VIT_01s0011g00160 UDP-arabinopyranose mutase, Vitis vinifera [F6HEZ8]

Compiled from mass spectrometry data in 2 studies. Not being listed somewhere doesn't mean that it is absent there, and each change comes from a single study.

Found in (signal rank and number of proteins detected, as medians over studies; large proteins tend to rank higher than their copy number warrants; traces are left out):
  leaf petiole (Vitis vinifera with Grapevine red blotch virus) — rank 2100 of 4000 (1 study)
  leaf petiole — rank 2600 of 3900 (1 study)

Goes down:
  berry mesocarp of Niagara Rosada grapevine; veraison vs pre-veraison: 5.7x (n=3)
  berry mesocarp of Niagara Rosada grapevine; post-veraison vs pre-veraison: 4x (n=3)